## NP_001006408.1 sorting nexin-3, Gallus gallus

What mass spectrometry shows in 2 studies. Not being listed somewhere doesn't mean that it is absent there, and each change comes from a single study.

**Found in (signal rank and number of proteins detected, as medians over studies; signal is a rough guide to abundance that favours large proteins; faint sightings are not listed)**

DF-1 cells (Gallus gallus with Infectious bursal disease virus): no. 890 of 2900 (1 study)
DF-1 cells: no. 1100 of 2800 (1 study)
upper beak epithelium: no. 790 of 1500 (1 study)